Endoplasmic reticulum chaperone BIP (BIP) in Plasmodium berghei [A0A509AJG0]

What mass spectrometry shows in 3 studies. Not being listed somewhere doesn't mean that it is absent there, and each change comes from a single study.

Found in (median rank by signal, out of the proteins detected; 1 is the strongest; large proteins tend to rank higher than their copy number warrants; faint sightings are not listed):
• schizonts — rank 2 of 1800 (1 study)
• zygotes — rank 7 of 1200 (1 study)
• salivary gland (Anopheles gambiae with Plasmodium berghei) — rank 80 of 3000 (1 study)